DLD – Dihydrolipoyl dehydrogenase in Equus caballus

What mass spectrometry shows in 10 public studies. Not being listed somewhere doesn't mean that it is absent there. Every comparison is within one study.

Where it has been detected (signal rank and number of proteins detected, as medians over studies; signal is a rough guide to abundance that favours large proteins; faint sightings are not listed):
• right atrium  rank 40 of 3900 (2 studies, 37 to 44)
• left ventricle  rank 44 of 3600 (2 studies, 40 to 47)
• right ventricle  rank 50 of 4600 (1 study)
• left atrium  rank 50 of 3100 (3 studies, 49 to 53)
• sperm  rank 31 of 190 (2 studies, 22 to 40)
• yolk sac fluid  rank 210 of 660 (1 study)
• common digital extensor tendon  rank 680 of 3800 (1 study)
• superficial digital flexor tendon  rank 860 of 4600 (1 study)
• deep digital flexor tendon  rank 960 of 3900 (1 study)
• myofibroblasts  rank 870 of 3200 (1 study)
• endometrium  rank 880 of 2000 (1 study)
• articular cartilage  rank 1900 of 3000 (1 study)